**SLC27A6 Long-chain fatty acid transport protein 6 in Homo sapiens**

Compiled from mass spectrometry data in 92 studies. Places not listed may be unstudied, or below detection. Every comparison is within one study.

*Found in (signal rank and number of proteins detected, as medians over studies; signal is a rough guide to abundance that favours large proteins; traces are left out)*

  amnion  #530 of 2100 (1 study)
  left ventricle  #830 of 5000 (5 studies, 590 to 1300)
  heart left ventricle  #810 of 4300 (4 studies, 660 to 1100)
  left atrial appendage  #600 of 2200 (1 study)
  placenta barrier model  #1100 of 7000 (1 study)
  heart  #960 of 4200 (3 studies, 760 to 1100)
  trophoblast stem cells  #1100 of 5200 (2 studies, 1000 to 1100)
  iPSC-derived cardioids  #1000 of 4600 (1 study)
  cardiac organoids  #1100 of 5200 (2 studies, 410 to 1800)
  left atrium  #1400 of 5300 (1 study)
  skin tumor  #1500 of 6500 (1 study)
  interventricular septum  #1400 of 5400 (1 study)
  craniopharyngioma  #1200 of 3600 (1 study)
  adrenal gland  #1600 of 6300 (3 studies, 1400 to 3500)
  right ventricle myocardium  #1100 of 2600 (1 study)
  left ventricle myocardium  #1200 of 2700 (2 studies, 1100 to 1200)
  right atrial appendage  #1500 of 3900 (1 study)
  SK-N-BE(2) cells  #2100 of 7600 (1 study)
  right atrium  #2000 of 5200 (2 studies, 1900 to 2100)
  testis  #2100 of 5700 (1 study)
  iPSC-derived cardiomyocytes  #1900 of 4600 (4 studies, 950 to 5600)
  MCF10A cells  #2400 of 6800 (4 studies, 1800 to 5300)
  myocardium  #1600 of 2800 (1 study)
  ACH-3P cells  #1700 of 2600 (1 study)
  cardiac microtissue  #2000 of 3300 (1 study)
  2-cell embryo  #2700 of 6100 (1 study)
  thyroid gland  #2200 of 4000 (1 study)
  NCI-H1568 cells  #3000 of 7200 (1 study)
  Ishikawa cells  #3100 of 6800 (1 study)
  KYSE-270 cells  #3400 of 8300 (1 study)
  placental villi (Homo sapiens with Zika virus)  #2200 of 3200 (1 study)
  placental villi  #2200 of 3200 (1 study)
  stem cell-derived cardiomyocyte aggregates  #2600 of 4000 (1 study)
  blastocyst  #3300 of 5800 (1 study)
  retinal pigment epithelium  #3900 of 7100 (1 study)
  N/TERT-1 keratinocytes  #3900 of 6900 (1 study)
  BT-474 cells  #3600 of 5600 (1 study)
  prostate cancer cells  #4700 of 9600 (1 study)
  organotypic epidermis  #4000 of 6700 (1 study)
  MDA-MB-468 cells  #3700 of 5600 (1 study)
  choroid plexus organoids  #4000 of 6300 (1 study)
  head and neck squamous cell carcinoma tumor  #5000 of 9200 (1 study)
  HCT116 cells  #4600 of 7800 (7 studies, 2300 to 5900)
  K562 cells  #4300 of 6200 (1 study)
  ovarian tumor  #4800 of 7300 (3 studies, 4000 to 4800)
  MCF-7 cells  #5000 of 7400 (1 study)
  Huh7 cells  #5500 of 9000 (2 studies, 3600 to 7500)
  colorectal tumor  #5800 of 10000 (1 study)
  induced pluripotent stem cells  #5400 of 8500 (2 studies, 4700 to 6200)
  HFFF-TERT fibroblasts (Homo sapiens with Human betaherpesvirus 5)  #5200 of 7800 (1 study)
  HEK293T cells  #5700 of 8500 (2 studies, 5600 to 5800)
  embryoid bodies  #6200 of 9500 (1 study)
  embryonic stem cells  #6100 of 8900 (1 study)

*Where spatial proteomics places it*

  endoplasmic reticulum (UniProt gives cell membrane and sarcolemma)  Flp-In 293 cells
  endoplasmic reticulum/sarcoplasmic reticulum (UniProt gives cell membrane and sarcolemma)  iPSC-CMs

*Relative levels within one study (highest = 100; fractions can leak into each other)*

  HCC1569 cells 100, SK-BR-3 cells 37, LCC2 cells 18, HCC1187 cells 18, down to HCC70 cells 12
  HCC2157 cells 100, HCC1599 cells 29, MDA-MB-468 cells 20, BT-549 cells 20, down to MDA-MB-453 cells 17
  KYSE-270 cells 100
  fractions of HEK293T cells: REEP5-positive ER membrane vesicles 100, microsomes 10, whole 6

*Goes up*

  Torin plus CK2 inhibitor vs Torin alone — cultured human cells (FamC set) — 1.6x (n=4)
  Torin plus ATR inhibitor vs Torin alone — cultured human cells (FamC set) — 1.6x (n=4)
  Torin plus CK2 inhibitor vs Torin alone — cultured human cells (FamB set) — 1.6x (n=4)
  Torin plus ATR inhibitor vs Torin alone — cultured human cells (FamB set) — 1.8x (n=4)
  embryoid body differentiation vs undifferentiated stem cells — embryoid bodies differentiated from human HS980 embryonic stem cells vs human HS980 embryonic stem cells — 1.9x (n=3)
  hypoxia (1% O2, 1 week) vs normoxia (21% O2) — human HEK293 wild-type cells — 2.4x (n=3)
  day 60 vs day 5 of maturation, wild type — human iPSC-derived cardiomyocytes — 17x (n=3)
  day 60 vs day 5 of maturation, cTnC D65A mutant — human iPSC-derived cardiomyocytes — 33x (n=3)
  day 17 of differentiation vs day 0 — human induced pluripotent stem cells differentiated into keratinocytes in culture — 7.6x (n=5)
  TGF-β1 (10 days) vs untreated — human MCF10A cells — 1.3x (n=2)
  FT671 vs DMSO, undifferentiated — human SH-SY5Y neuroblastoma cells — 4.4x (n=3)

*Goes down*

  hESC-macrophage engraftment vs no macrophages, day 3 — engineered cardiac microtissues from human embryonic stem cell-derived cardiomyocytes and fibroblasts — 1.9x (n=7)
  invasive carcinoma vs FOXJ1-negative epithelium — laser-microdissected epithelial cells from human fallopian tube lesions and high-grade serous carcinoma — 5.1x (n=6)
  venetoclax-azacitidine resistant subline vs parental — human HL-60 acute myeloid leukemia cells — 1.9x (n=4)
  day 4 vs day 0 of neuronal differentiation — H9 human embryonic stem cells differentiating into induced neurons by NGN2 induction — 1.8x (n=2)
  day 6 vs day 0 of neuronal differentiation — H9 human embryonic stem cells differentiating into induced neurons by NGN2 induction — 2.9x (n=2)
  day 8 vs day 0 of neuronal differentiation — H9 human embryonic stem cells differentiating into induced neurons by NGN2 induction — 2.8x (n=2)
  day 10 vs day 0 of neuronal differentiation — H9 human embryonic stem cells differentiating into induced neurons by NGN2 induction — 3.6x (n=2)
  day 12 vs day 0 of neuronal differentiation — H9 human embryonic stem cells differentiating into induced neurons by NGN2 induction — 4.4x (n=2)
  iPSC-derived endothelial cells (day 21) vs undifferentiated iPSCs — human iPSC-derived endothelial cells vs human induced pluripotent stem cells — 4.1x (n=3)
  passage 0 vs day 17 of differentiation — human induced pluripotent stem cells differentiated into keratinocytes in culture — 1.6x (n=5)
  day 3 of neuronal differentiation vs undifferentiated iPSCs — human KOLF2.1J iPSCs differentiated into neurons in culture — quantified only in day 0 (n=5)
  day 13 of differentiation vs day 0 iPSCs — human Ff-I01 iPSCs differentiated into hepatocyte-like cells in 2D culture — 2.2x (n=3)
  day 17 of differentiation vs day 0 iPSCs — human Ff-I01 iPSCs differentiated into hepatocyte-like cells in 2D culture — 2.9x (n=2)
  long-term estrogen-deprived (LTED) vs parental, both serum-starved and unstimulated — human MCF7 breast cancer cells — quantified only in parental 0 min (n=3)
  12 h after enzymatic dissociation vs undissociated monolayer — human induced pluripotent stem cell-derived retinal pigment epithelium monolayers — 1.4x (n=3)
  48 h after enzymatic dissociation vs undissociated monolayer — human induced pluripotent stem cell-derived retinal pigment epithelium monolayers — 2.1x (n=3)
  differentiated vs undifferentiated, wild type — human SH-SY5Y neuroblastoma cells — 1.9x (n=3)
  differentiation for 10 days vs undifferentiated, wild type — human SH-SY5Y neuroblastoma cells — 3x (n=3)

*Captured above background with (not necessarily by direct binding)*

  mouse anti-ITM2B pull-down vs mouse IgG control — anti-ITM2B immunoprecipitates from post-mortem human retina — 22x (n=3, technical repeats)